## Macaca fascicularis Heterogeneous nuclear ribonucleoprotein D-like (HNRNPDL)

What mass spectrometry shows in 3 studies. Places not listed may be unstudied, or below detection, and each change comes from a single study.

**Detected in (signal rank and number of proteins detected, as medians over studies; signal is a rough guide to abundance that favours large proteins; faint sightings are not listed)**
cerebral cortex	rank 950 of 5300 (1 study)
spinal cord	rank 1200 of 5200 (1 study)
liver	rank 2100 of 4300 (1 study)

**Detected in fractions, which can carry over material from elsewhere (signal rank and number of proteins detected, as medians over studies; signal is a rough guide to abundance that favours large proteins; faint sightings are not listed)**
cerebral cortex, synaptosomes	rank 1400 of 7900 (1 study)